# LPG 16:0

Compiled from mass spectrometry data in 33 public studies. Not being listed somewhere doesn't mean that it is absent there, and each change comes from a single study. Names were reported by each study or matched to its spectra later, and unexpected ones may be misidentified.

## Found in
* liver (Mus musculus); 3 studies
* iPSC-derived microglia (Homo sapiens); 2 studies
* feces (Mus musculus); 2 studies
* blood plasma (Mus musculus); 2 studies
* small intestine contents (Mus musculus); 2 studies
* bulb (Allium sativum); 1 study
* leaf (Arabidopsis thaliana); 1 study
* root (Arabidopsis thaliana); 1 study
* Angus cells (Canis lupus familiaris); 1 study
* Bliley cells (Canis lupus familiaris); 1 study
* CMT12 cells (Canis lupus familiaris); 1 study
* CMT27 cells (Canis lupus familiaris); 1 study
* D17 cells (Canis lupus familiaris); 1 study
* DH82 cells (Canis lupus familiaris); 1 study
* Nike cells (Canis lupus familiaris); 1 study
* OS24 cells (Canis lupus familiaris); 1 study
* OSA8 cells (Canis lupus familiaris); 1 study
* STSA-1 cells (Canis lupus familiaris); 1 study
* Tyler1 cells (Canis lupus familiaris); 1 study
* Tyler2 cells (Canis lupus familiaris); 1 study
* skeletal muscle (Danio rerio); 1 study
* fruit (Fragaria x ananassa); 1 study
* blood plasma (Homo sapiens); 1 study
* blood serum (Homo sapiens); 1 study
* intestinal lumen (Homo sapiens); 1 study
* stool (Homo sapiens); 1 study
* feces (Homo sapiens); 1 study
* MIA PaCa-2 cells (Homo sapiens); 1 study
* monocytes (Homo sapiens); 1 study
* HAP1 cells (Homo sapiens); 1 study
* HEK293 cells (Homo sapiens); 1 study
* RCC4 cells (Homo sapiens); 1 study
* leaf (Lactuca sativa); 1 study
* heart (Mus musculus); 1 study
* brown adipose tissue (Mus musculus); 1 study
* kidney (Mus musculus); 1 study
* small intestine (Mus musculus); 1 study
* cerebral cortex (Mus musculus); 1 study
* skeletal muscle (Mus musculus); 1 study
* intestinal organoids (Mus musculus); 1 study
* ear skin (Mus musculus); 1 study
* lung airways (Mus musculus); 1 study
* cecal contents (Mus musculus); 1 study
* cecal contents (Mus musculus with Eggerthella lenta); 1 study
* large intestine contents (Mus musculus); 1 study
* large intestine contents (Mus musculus with Eggerthella lenta); 1 study
* small intestine contents (Mus musculus with Eggerthella lenta); 1 study
* lung (Mus musculus); 1 study
* lung (Mus musculus with Mycobacterium tuberculosis); 1 study
* Neuro2A cells (Mus musculus); 1 study
* colon (Mus musculus); 1 study
* brain (Mus musculus); 1 study
* cortex (Mus musculus); 1 study
* leaf (Ocimum basilicum); 1 study
* aerial parts (Solanum melongena); 1 study

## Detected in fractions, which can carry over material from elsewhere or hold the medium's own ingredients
* corpus luteum, lipid droplets (Bos taurus); 1 study
* heart, mitochondria (Mus musculus); 1 study
* skeletal muscle, mitochondria (Mus musculus); 1 study

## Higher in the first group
* cecal content of cefoperazone-treated adult C57BL/6 mice | 30 h after C. difficile challenge vs before challenge | 8.3-fold (n=7)
* cerebral cortex of male C57BL/6J mice | aged (112 weeks) vs young (8 weeks) | 1.8-fold (n=5)
* ear skin of mice at 10 weeks of age | Spade vs wild type at 10 weeks | 2.3-fold (n=3)
* mouse intestinal organoids cultured in IntestiCult medium | 10 mM fructose (24 h) vs control | 1.7-fold (n=3)

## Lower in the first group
* colon of female mice | Pla2g10 knockout vs wild type, both on high-fat diet | 3.4-fold (n=15)
* colon of female mice | Pla2g10 knockout vs wild type, co-housed, both on high-fat diet | 2.4-fold (n=7)
* hearts of adult male C57BL/6J mice | cardiomyocyte-specific Pla2g6 knockout vs wild type, both after transverse aortic constriction | 2.6-fold (n=5)
* kidney of 8-10 week old male C57BL/6J mice | Fads2 knockout vs wild type | 1.5-fold (n=3)